Title: Rattus norvegicus Jph4 (Junctophilin-4)

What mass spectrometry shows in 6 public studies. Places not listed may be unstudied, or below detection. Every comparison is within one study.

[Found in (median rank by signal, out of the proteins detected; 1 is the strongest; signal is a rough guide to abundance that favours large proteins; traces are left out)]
- spinal cord: no. 3600 of 5700 (2 studies, 3400 to 3900)
- hippocampus: no. 4500 of 8500 (2 studies, 3900 to 5000)
- frontal cortex: no. 4100 of 6700 (1 study)
- INS-1E cells: no. 5000 of 10000 (1 study)